Danio rerio cmasa (N-acylneuraminate cytidylyltransferase A) [Q0E671]

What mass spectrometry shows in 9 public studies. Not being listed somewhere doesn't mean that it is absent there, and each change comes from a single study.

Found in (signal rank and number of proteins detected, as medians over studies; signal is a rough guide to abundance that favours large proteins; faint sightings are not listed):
- retina	rank 440 of 1300 (1 study)
- gastrointestinal tract	rank 1100 of 1700 (1 study)
- larva	rank 2100 of 6000 (1 study)
- PAC2 cells	rank 2400 of 6400 (1 study)
- ventricle	rank 2200 of 5000 (1 study)
- atrium	rank 2300 of 5300 (1 study)
- liver	rank 2300 of 5200 (1 study)
- larval trunk	rank 2500 of 5700 (1 study)
- embryo	rank 3500 of 7700 (1 study)

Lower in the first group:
- whole eyes of adult zebrafish; bbs1 knockout vs wild type: 3.6x (n=4)